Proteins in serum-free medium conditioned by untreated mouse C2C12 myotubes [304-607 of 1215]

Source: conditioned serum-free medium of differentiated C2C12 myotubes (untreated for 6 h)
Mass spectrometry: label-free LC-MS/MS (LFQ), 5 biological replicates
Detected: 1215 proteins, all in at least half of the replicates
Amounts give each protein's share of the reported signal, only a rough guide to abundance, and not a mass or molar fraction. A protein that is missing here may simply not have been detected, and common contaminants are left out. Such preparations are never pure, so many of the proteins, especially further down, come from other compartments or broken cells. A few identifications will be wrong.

rank	gene	description	share (ppm)	annotated_in
304	Psmb6	Proteasome subunit beta type-6	450	cytoplasm and nucleus
305	Dars1	Aspartate--tRNA ligase, cytoplasmic	450	cytoplasm
306	Dnpep	Aspartyl aminopeptidase	450	cytoplasm
307	Pebp1	Phosphatidylethanolamine-binding protein 1	440	cytoplasm
308	Fh	Fumarate hydratase, mitochondrial	440	mitochondrion and cytoplasm
309	Ltbp2	Latent-transforming growth factor beta-binding protein 2	440	secreted and extracellular space
310	Psmd1	26S proteasome non-ATPase regulatory subunit 1	440	
311	Rplp2	Large ribosomal subunit protein P2	430	
312	Ppp2r1a	Serine/threonine-protein phosphatase 2A 65 kDa regulatory subunit A alpha isoform	430	cytoplasm and nucleus
313	Actc1	Actin, alpha cardiac muscle 1	430	cytoplasm and cytoskeleton
314	Epdr1	Mammalian ependymin-related protein 1	430	lysosome and secreted
315	Megf10	Multiple epidermal growth factor-like domains protein 10	420	cell membrane and cell projection
316	Rpl29	Large ribosomal subunit protein eL29	420	cytoplasm
317	Ctnna1	Catenin alpha-1	420	cytoplasm and cytoskeleton
318	Tagln2	Transgelin-2	420	
319	Hspd1	60 kDa heat shock protein, mitochondrial	420	mitochondrion
320	Psat1	Phosphoserine aminotransferase	420	
321	Rpl31	Large ribosomal subunit protein eL31	410	cytoplasm
322	Zyx	Zyxin	410	cytoplasm and cytoskeleton
323	Tnni2	Troponin I, fast skeletal muscle	410	
324	Cfl2	Cofilin-2	410	nucleus and cytoplasm
325	Pls3	Plastin-3	400	cytoplasm
326	Trim72	Tripartite motif-containing protein 72	400	cell membrane and sarcolemma
327	Cd82	CD82 antigen	400	cell membrane and cytoplasmic vesicle
328	Cand1	Cullin-associated NEDD8-dissociated protein 1	400	cytoplasm and nucleus
329	Pltp	Phospholipid transfer protein	400	secreted and nucleus
330	Fscn1	Fascin	400	cytoplasm and cytosol
331	Rpl10/Rpl10l	Large ribosomal subunit protein uL16	390	cytoplasm
332	Snd1	Staphylococcal nuclease domain-containing protein 1	390	cytoplasm and nucleus
333	Ddx39b	Spliceosome RNA helicase Ddx39b	390	nucleus and cytoplasm
334	Hexa	Beta-hexosaminidase subunit alpha	390	lysosome
335	Rpl11	Large ribosomal subunit protein uL5	390	nucleus and nucleolus
336	Clstn1	Calsyntenin-1	390	postsynaptic cell membrane and endoplasmic reticulum
337	Klhl41	Kelch-like protein 41	380	cytoplasm and cytoskeleton
338	Hspa9	Stress-70 protein, mitochondrial	380	mitochondrion and nucleus
339	Ctsz	Cathepsin Z	380	lysosome
340	Rars1	Arginine--tRNA ligase, cytoplasmic	380	cytoplasm and cytosol
341	Cryab	Alpha-crystallin B chain	370	cytoplasm and cytosol
342	Lamc1	Laminin subunit gamma-1	370	secreted and extracellular space
343	Eef1g	Elongation factor 1-gamma	370	
344	Csf1	Macrophage colony-stimulating factor 1	370	cell membrane and secreted
345	Clic1	Chloride intracellular channel protein 1	360	nucleus and cytoplasm
346	Akr1a1	Aldo-keto reductase family 1 member A1	360	cytoplasm and cytosol
347	Myl6b	Myosin light chain 6B	360	
348	Rps12	Small ribosomal subunit protein eS12	350	nucleus and nucleolus
349	Rpl35a	Large ribosomal subunit protein eL33	350	cytoplasm
350	B2m	Beta-2-microglobulin	350	secreted
351	Hnrnpk	Heterogeneous nuclear ribonucleoprotein K	350	cytoplasm and nucleus
352	Tars1	Threonine--tRNA ligase 1, cytoplasmic	350	cytoplasm
353	Cilp	Cartilage intermediate layer protein 1	340	secreted and extracellular space
354	Pdia6	Protein disulfide-isomerase A6	340	endoplasmic reticulum and cell membrane
355	Kars1	Lysine--tRNA ligase	340	cytoplasm and cytosol
356	Cap1	Adenylyl cyclase-associated protein 1	340	cell membrane
357	Igfbp2	Insulin-like growth factor-binding protein 2	340	secreted
358	Npepps	Puromycin-sensitive aminopeptidase	340	cytoplasm and cytosol
359	Crlf1	Cytokine receptor-like factor 1	340	secreted
360	Ywhab	14-3-3 protein beta/alpha	340	cytoplasm and melanosome
361	Ppic	Peptidyl-prolyl cis-trans isomerase C	330	cytoplasm
362	Dsp	Desmoplakin	330	cell junction and desmosome
363	Atic	Bifunctional purine biosynthesis protein ATIC	330	cytoplasm and cytosol
364	Grn	Progranulin	330	secreted and lysosome
365	Psmd11	26S proteasome non-ATPase regulatory subunit 11	330	
366	Psmc2	26S proteasome regulatory subunit 7	330	cytoplasm
367	Psmc1	26S proteasome regulatory subunit 4	330	cytoplasm and nucleus
368	Nexn	Nexilin	330	cytoplasm and cytoskeleton
369	Crip1	Cysteine-rich protein 1	320	
370	Rad23b	UV excision repair protein RAD23 homolog B	320	nucleus and cytoplasm
371	Tmsb4x	Thymosin beta-4	320	cytoplasm and cytoskeleton
372	Clic4	Chloride intracellular channel protein 4	320	cytoplasm and cytoskeleton
373	Rps20	Small ribosomal subunit protein uS10	320	cytoplasm
374	Rpl30	Large ribosomal subunit protein eL30	320	cytoplasm
375	Colec12	Collectin-12	320	membrane
376	Bmp1	Bone morphogenetic protein 1	310	Golgi and secreted
377	Ezr	Ezrin	310	apical cell membrane and cell projection
378	Phgdh	D-3-phosphoglycerate dehydrogenase	310	
379	Hspe1	10 kDa heat shock protein, mitochondrial	300	mitochondrion
380	Pacsin2	Protein kinase C and casein kinase substrate in neurons protein 2	300	cytoplasm and cytoskeleton
381	Psmd3	26S proteasome non-ATPase regulatory subunit 3	300	
382	Eif2s2	Eukaryotic translation initiation factor 2 subunit 2	300	cytoplasm and cytosol
383	Rps24	Small ribosomal subunit protein eS24	300	cytoplasm and nucleus
384	Cavin1	Caveolae-associated protein 1	300	membrane and caveola
385	S100a13	Protein S100-A13	300	cytoplasm and secreted
386	Mb	Myoglobin	300	cytoplasm and sarcoplasm
387	Thop1	Thimet oligopeptidase	300	cytoplasm
388	Sdcbp	Syntenin-1	300	cell junction and focal adhesion
389	Rnh1	Ribonuclease inhibitor	300	cytoplasm and nucleus
390	Lamb1	Laminin subunit beta-1	300	secreted and extracellular space
391	Hnrnpa2b1	Heterogeneous nuclear ribonucleoproteins A2/B1	290	nucleus and nucleoplasm
392	Srpx2	Sushi repeat-containing protein SRPX2	290	secreted and cytoplasm
393	Matn2	Matrilin-2	290	secreted
394	Gars1	Glycine--tRNA ligase	290	cytoplasm and mitochondrion
395	Jup	Junction plakoglobin	290	cell junction and adherens junction
396	Marcks	Myristoylated alanine-rich C-kinase substrate	290	cell membrane and cytoplasm
397	Rpl27a	Large ribosomal subunit protein uL15	290	cytoplasm
398	Slit2	Slit homolog 2 protein	290	secreted
399	Psmc6	26S proteasome regulatory subunit 10B	290	cytoplasm and nucleus
400	Galns	N-acetylgalactosamine-6-sulfatase	280	lysosome
401	Myl4	Myosin light chain 4	280	
402	Eif2s3x/Eif2s3y	Eukaryotic translation initiation factor 2 subunit 3, X-linked	280	cytoplasm and cytosol
403	Park7	Parkinson disease protein 7 homolog	280	cell membrane and cytoplasm
404	Hnrnpa1	Heterogeneous nuclear ribonucleoprotein A1	280	nucleus and cytoplasm
405	Septin9	Septin-9	270	cytoplasm and cytoskeleton
406	Rpl35	Large ribosomal subunit protein uL29	270	cytoplasm
407	Tfrc	Transferrin receptor protein 1	270	cell membrane and melanosome
408	Sh3bgrl	Adapter Sh3bgrl	270	cytoplasm and cytosol
409	Psmc5	26S proteasome regulatory subunit 8	270	cytoplasm and nucleus
410	Ptgr1	Prostaglandin reductase 1	270	cytoplasm
411	S100a11	Protein S100-A11	270	cytoplasm and nucleus
412	Rps26	Small ribosomal subunit protein eS26	270	cytoplasm and cytosol
413	Casq1	Calsequestrin-1	260	endoplasmic reticulum and sarcoplasmic reticulum
414	Ube2n	Ubiquitin-conjugating enzyme E2 N	260	nucleus and cytoplasm
415	Eef1d	Elongation factor 1-delta	260	nucleus
416	Dclk1	Serine/threonine-protein kinase DCLK1	260	
417	Bicd2	Protein bicaudal D homolog 2	260	Golgi and cytoplasm
418	G3bp1	Ras GTPase-activating protein-binding protein 1	260	cytoplasm and cytosol
419	Gns	N-acetylglucosamine-6-sulfatase	260	lysosome
420	Sod2	Superoxide dismutase [Mn], mitochondrial	260	mitochondrion
421	Ldlr	Low-density lipoprotein receptor	260	cell membrane and membrane
422	Eif5a/Eif5a2	Eukaryotic translation initiation factor 5A-1	250	cytoplasm and nucleus
423	Hexb	Beta-hexosaminidase subunit beta	250	lysosome and cytoplasmic vesicle
424	Pa2g4	Proliferation-associated protein 2G4	250	cytoplasm and nucleus
425	Fxr1	RNA-binding protein FXR1	250	cytoplasm and cytoplasmic ribonucleoprotein granule
426	Hsph1	Heat shock protein 105 kDa	250	cytoplasm and nucleus
427	Set	Protein SET	250	cytoplasm and cytosol
428	Lta4h	Leukotriene A-4 hydrolase	250	cytoplasm
429	Ywhah	14-3-3 protein eta	250	cytoplasm
430	Ak1	Adenylate kinase isoenzyme 1	250	cytoplasm
431	Vat1	Synaptic vesicle membrane protein VAT-1 homolog	250	cytoplasm and mitochondrion
432	Hmgb1	High mobility group protein B1	250	nucleus and cytoplasm
433	Hk1	Hexokinase-1	250	mitochondrion and cytoplasm
434	Hrc	Histidine-rich Ca2+ binding protein	250	
435	Fat1	FAT atypical cadherin 1	250	
436	Psmc3	26S proteasome regulatory subunit 6A	250	cytoplasm and nucleus
437	Col4a1	Collagen alpha-1(IV) chain	250	secreted and extracellular space
438	Cd200	OX-2 membrane glycoprotein	240	cell membrane
439	Psmb2	Proteasome subunit beta type-2	240	cytoplasm and nucleus
440	Esd	S-formylglutathione hydrolase	240	cytoplasm and cytoplasmic vesicle
441	Septin7	Septin-7	240	cytoplasm and chromosome
442	Iars1	Isoleucine--tRNA ligase, cytoplasmic	240	cytoplasm and cytosol
443	Myl6	Myosin light polypeptide 6	230	
444	Pvalb	Parvalbumin alpha	230	
445	Blmh	Bleomycin hydrolase	230	cytoplasm and cytoplasmic granule
446	Lamp1	Lysosome-associated membrane glycoprotein 1	230	lysosome and endosome membrane
447	Dbn1	Drebrin	230	cytoplasm and cell projection
448	Igfbp6	Insulin-like growth factor-binding protein 6	230	secreted
449	Acaa2	3-ketoacyl-CoA thiolase, mitochondrial	220	mitochondrion
450	Septin11/Septin6	Septin-11	220	cytoplasm and cytoskeleton
451	Pfkm	ATP-dependent 6-phosphofructokinase, muscle type	220	cytoplasm and cell projection
452	Iqgap1	Ras GTPase-activating-like protein IQGAP1	220	cell membrane and nucleus
453	Cpq	Carboxypeptidase Q	220	endoplasmic reticulum and Golgi
454	Psmc4	26S proteasome regulatory subunit 6B	220	cytoplasm and nucleus
455	Ahcy	Adenosylhomocysteinase	220	cytoplasm and melanosome
456	Eif3b	Eukaryotic translation initiation factor 3 subunit B	220	cytoplasm and stress granule
457	Dpp3	Dipeptidyl peptidase 3	220	cytoplasm and cytosol
458	Rhoa	Transforming protein RhoA	220	cell membrane and cytoplasm
459	Ctsa	Lysosomal protective protein	220	lysosome
460	Capzb	F-actin-capping protein subunit beta	220	cytoplasm and cytoskeleton
461	Olfml2b	Olfactomedin-like protein 2B	220	secreted
462	Hdgf	Hepatoma-derived growth factor	210	nucleus and cytoplasm
463	Acat2	Acetyl-CoA acetyltransferase, cytosolic	210	cytoplasm and cytosol
464	Dpysl2	Dihydropyrimidinase-related protein 2	210	cytoplasm and cytosol
465	Usp5	Ubiquitin carboxyl-terminal hydrolase 5	210	cytoplasm and stress granule
466	H1-4	Histone H1.4	210	nucleus and chromosome
467	Sars1	Serine--tRNA ligase, cytoplasmic	210	cytoplasm and nucleus
468	Actr2	Actin-related protein 2	210	cytoplasm and cytoskeleton
469	Asah1	Acid ceramidase	210	lysosome and secreted
470	C1qbp	Complement component 1 Q subcomponent-binding protein, mitochondrial	210	mitochondrion and nucleus
471	Gsta2/Gsta1	Glutathione S-transferase A2	210	
472	Cavin4	Caveolae-associated protein 4	210	cytoplasm and myofibril
473	Xirp1	Xin actin-binding repeat-containing protein 1	210	cell junction and adherens junction
474	Gsr	Glutathione reductase, mitochondrial	210	mitochondrion and cytoplasm
475	Srsf2	Serine/arginine-rich splicing factor 2	210	nucleus and nucleoplasm
476	Rps27l	Small ribosomal subunit protein eS27-like	210	
477	Lama5	Laminin subunit alpha-5	210	secreted and extracellular space
478	Rbmxl1/Rbmx	RNA binding motif protein, X-linked-like-1	210	nucleus
479	Rbbp4	Histone-binding protein RBBP4	200	nucleus and chromosome
480	Hdhd2	Haloacid dehalogenase-like hydrolase domain-containing protein 2	200	
481	Cast	Calpastatin	200	
482	Tubb5	Tubulin beta-5 chain	200	cytoplasm and cytoskeleton
483	Pgm1	Phosphoglucomutase-1	200	cytoplasm
484	Angpt1	Angiopoietin-1	200	secreted
485	Spock2	Testican-2	200	secreted and extracellular space
486	Arpc2	Actin-related protein 2/3 complex subunit 2	200	cytoplasm and cytoskeleton
487	Gsto1	Glutathione S-transferase omega-1	200	cytoplasm and cytosol
488	Rps15a	Small ribosomal subunit protein uS8	200	cytoplasm and nucleus
489	Shmt2	Serine hydroxymethyltransferase, mitochondrial	190	mitochondrion and cytoplasm
490	Sema7a	Semaphorin-7A	190	cell membrane
491	Rdx	Radixin	190	cell membrane and cytoplasm
492	Olfml3	Olfactomedin-like protein 3	190	secreted
493	H1-5	Histone H1.5	190	nucleus and chromosome
494	Dbi	Acyl-CoA-binding protein	190	endoplasmic reticulum and Golgi
495	Eci1	Enoyl-CoA delta isomerase 1, mitochondrial	190	mitochondrion
496	Adss1	Adenylosuccinate synthetase isozyme 1	190	cytoplasm and membrane
497	Gatm	Glycine amidinotransferase, mitochondrial	190	mitochondrion
498	Hnrnpl	Heterogeneous nuclear ribonucleoprotein L	190	nucleus and nucleoplasm
499	Atp5f1b	ATP synthase F(1) complex catalytic subunit beta, mitochondrial	190	mitochondrion
500	Inhbb	Inhibin beta B chain	190	secreted
501	Eif3c	Eukaryotic translation initiation factor 3 subunit C	190	cytoplasm
502	Acadl	Long-chain specific acyl-CoA dehydrogenase, mitochondrial	190	mitochondrion
503	Ola1	Obg-like ATPase 1	190	cytoplasm and nucleus
504	Niban2	Protein Niban 2	190	cytoplasm and cytosol
505	Dctn2	Dynactin subunit 2	190	cytoplasm and cytoskeleton
506	Psmd12	26S proteasome non-ATPase regulatory subunit 12	190	
507	Rpl23	Large ribosomal subunit protein uL14	180	cytoplasm
508	Glod4	Glyoxalase domain-containing protein 4	180	mitochondrion
509	Lasp1	LIM and SH3 domain protein 1	180	cytoplasm and cell cortex
510	Myl12b/Myl9	Myosin regulatory light chain 12B	180	
511	Pgam2	Phosphoglycerate mutase 2	180	
512	Rpl36	Large ribosomal subunit protein eL36	180	cytoplasm and cytosol
513	Fhl1	Four and a half LIM domains protein 1	180	cytoplasm and nucleus
514	Ptk7	Inactive tyrosine-protein kinase 7	180	membrane and cell junction
515	Lars1	Leucine--tRNA ligase, cytoplasmic	180	cytoplasm
516	Gss	Glutathione synthetase	180	
517	Yars1	Tyrosine--tRNA ligase, cytoplasmic	180	cytoplasm and nucleus
518	S100a10	Protein S100-A10	180	
519	Ilf3	Interleukin enhancer-binding factor 3	180	nucleus and nucleolus
520	Ywhaq	14-3-3 protein theta	180	cytoplasm
521	Aars1	Alanine--tRNA ligase, cytoplasmic	180	cytoplasm and nucleus
522	Cpe	Carboxypeptidase E	170	cytoplasmic vesicle and secretory vesicle
523	Nbl1	Neuroblastoma suppressor of tumorigenicity 1	170	secreted
524	Arpc4	Actin-related protein 2/3 complex subunit 4	170	cytoplasm and cytoskeleton
525	Cdon	Cell adhesion molecule-related/down-regulated by oncogenes	170	cell membrane
526	Kpnb1	Importin subunit beta-1	170	cytoplasm and nucleus
527	Psmd6	26S proteasome non-ATPase regulatory subunit 6	170	
528	Grem1	Gremlin-1	170	secreted
529	Lox	Protein-lysine 6-oxidase	170	secreted and extracellular space
530	Etf1	Eukaryotic peptide chain release factor subunit 1	170	cytoplasm
531	Actr3	Actin-related protein 3	170	cytoplasm and cytoskeleton
532	Eif4b	Eukaryotic translation initiation factor 4B	170	
533	Mif	Macrophage migration inhibitory factor	170	secreted and cytoplasm
534	Atp1a1	Sodium/potassium-transporting ATPase subunit alpha-1	170	cell membrane and basolateral cell membrane
535	Cd81	CD81 antigen	170	cell membrane and basolateral cell membrane
536	Cse1l	Exportin-2	170	cytoplasm and nucleus
537	Sfpq	Splicing factor, proline- and glutamine-rich	170	nucleus and cytoplasm
538	Rpl22	Large ribosomal subunit protein eL22	160	cytoplasm
539	Arpc1b	Actin-related protein 2/3 complex subunit 1B	160	cytoplasm and cytoskeleton
540	Rpl9	Large ribosomal subunit protein uL6	160	cytoplasm
541	Ktn1	Kinectin 1	160	
542	Ugp2	UTP--glucose-1-phosphate uridylyltransferase	160	cytoplasm
543	Banf1	Barrier-to-autointegration factor	160	nucleus and chromosome
544	Acot9/Acot10	Acyl-coenzyme A thioesterase 9, mitochondrial	160	mitochondrion
545	Prkar1a	cAMP-dependent protein kinase type I-alpha regulatory subunit	160	cell membrane
546	Actr1a	Alpha-centractin	160	cytoplasm and cytoskeleton
547	Vps35	Vacuolar protein sorting-associated protein 35	160	cytoplasm and membrane
548	Ltbp3	Latent-transforming growth factor beta-binding protein 3	160	secreted and extracellular space
549	Hadh	Hydroxyacyl-coenzyme A dehydrogenase, mitochondrial	160	mitochondrion and nucleus
550	Sema3a	Semaphorin-3A	160	secreted
551	Eif2s1	Eukaryotic translation initiation factor 2 subunit 1	160	cytoplasm and stress granule
552	Stom	Stomatin	150	cell membrane and cytoplasm
553	Rpl36a	Large ribosomal subunit protein eL42	150	cytoplasm
554	Hnrnpc	Heterogeneous nuclear ribonucleoproteins C1/C2	150	nucleus
555	Hnrnpu	Heterogeneous nuclear ribonucleoprotein U	150	nucleus and chromosome
556	Glud1	Glutamate dehydrogenase 1, mitochondrial	150	mitochondrion and endoplasmic reticulum
557	Slc3a2	Amino acid transporter heavy chain SLC3A2	150	apical cell membrane and cell membrane
558	Snx1	Sorting nexin-1	150	endosome membrane and Golgi
559	Rps28	Small ribosomal subunit protein eS28	150	cytoplasm and cytosol
560	Ap2b1	AP-2 complex subunit beta	150	cell membrane and membrane
561	Plbd2	Putative phospholipase B-like 2	150	lysosome
562	Rcn1	Reticulocalbin-1	150	endoplasmic reticulum
563	Ppa1	Inorganic pyrophosphatase	150	cytoplasm
564	Tubb6	Tubulin beta-6 chain	150	cytoplasm and cytoskeleton
565	Prmt1	Protein arginine N-methyltransferase 1	150	nucleus and nucleoplasm
566	Cnn3	Calponin-3	150	
567	Vars1	Valine--tRNA ligase	150	
568	Tpp2	Tripeptidyl-peptidase 2	150	cytoplasm and nucleus
569	Myo1c	Unconventional myosin-Ic	140	cytoplasm and nucleus
570	Prdx3	Thioredoxin-dependent peroxide reductase, mitochondrial	140	mitochondrion and cytoplasm
571	Dcn	Decorin	140	secreted and extracellular space
572	Ssb	Lupus La protein homolog	140	nucleus
573	Syncrip	Heterogeneous nuclear ribonucleoprotein Q	140	nucleus and nucleoplasm
574	Atp5f1a	ATP synthase F(1) complex subunit alpha, mitochondrial	140	mitochondrion and cell membrane
575	Top1	DNA topoisomerase 1	140	nucleus and nucleolus
576	Psmd13	26S proteasome non-ATPase regulatory subunit 13	140	
577	Thbs2	Thrombospondin-2	140	
578	Lama2	Laminin subunit alpha-2	140	secreted and extracellular space
579	Nmt1	Glycylpeptide N-tetradecanoyltransferase 1	140	cytoplasm and cytosol
580	Klc1	Kinesin light chain 1	140	cell projection and growth cone
581	Ggh	Gamma-glutamyl hydrolase	140	secreted and extracellular space
582	Pcdhgc3	Protocadherin gamma-C3	140	
583	Lrrc17	Leucine-rich repeat-containing protein 17	140	secreted and extracellular space
584	Cap2	Adenylyl cyclase-associated protein 2	140	cell membrane
585	Hnrnpab	Heterogeneous nuclear ribonucleoprotein A/B	140	nucleus and cytoplasm
586	Adprh	ADP-ribosylhydrolase ARH1	140	
587	Ppt1	Palmitoyl-protein thioesterase 1	140	lysosome and secreted
588	Dync1i2	Cytoplasmic dynein 1 intermediate chain 2	140	cytoplasm and cytoskeleton
589	Pcbp1	Poly(rC)-binding protein 1	140	nucleus and cytoplasm
590	Masp1	Mannan-binding lectin serine protease 1	140	secreted
591	Myl3	Myosin light chain 3	140	
592	St13	Hsc70-interacting protein	140	cytoplasm
593	Anxa3	Annexin A3	140	
594	Fst	Follistatin	140	secreted and nucleus
595	Trim28	Transcription intermediary factor 1-beta	130	nucleus
596	Nudc	Nuclear migration protein nudC	130	cytoplasm and cytoskeleton
597	Copa	Coatomer subunit alpha	130	cytoplasm and Golgi
598	Sod3	Extracellular superoxide dismutase [Cu-Zn]	130	secreted and extracellular space
599	Tcn2	Transcobalamin-2	130	secreted
600	Fkbp4	Peptidyl-prolyl cis-trans isomerase FKBP4	130	cytoplasm and cytosol
601	Dpysl3	Dihydropyrimidinase-related protein 3	130	cytoplasm and cell projection
602	Nqo1	NAD(P)H dehydrogenase [quinone] 1	130	cytoplasm and cytosol
603	Hnrnpd	Heterogeneous nuclear ribonucleoprotein D0	130	nucleus and cytoplasm
604	Adh7	All-trans-retinol dehydrogenase [NAD(+)] ADH7	130	cytoplasm
605	Cx3cl1	Fractalkine	130	cell membrane and secreted
606	Tnnt1	Troponin T, slow skeletal muscle	130	
607	Ptprg	Receptor-type tyrosine-protein phosphatase gamma	130	membrane